# Homo sapiens Ly6/PLAUR domain-containing protein 8 (LYPD8)

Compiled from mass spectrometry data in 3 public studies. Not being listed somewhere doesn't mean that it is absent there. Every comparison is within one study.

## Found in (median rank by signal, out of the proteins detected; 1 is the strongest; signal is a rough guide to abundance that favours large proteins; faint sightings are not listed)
  colorectal tumor: #4300 of 10000 (1 study)

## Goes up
  laser-microdissected cells from formalin-fixed prostate tissue of a patient with signet ring cell carcinoma; signet ring carcinoma cells vs non-cancerous epithelial cells: quantified only in signet ring cells (n=3)

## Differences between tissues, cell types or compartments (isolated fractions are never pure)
  conditioned medium of human DiFi colorectal cancer cells grown in a 3D hollow-fiber bioreactor; non-vesicular fraction vs small EVs: quantified only in Small EVs (n=4)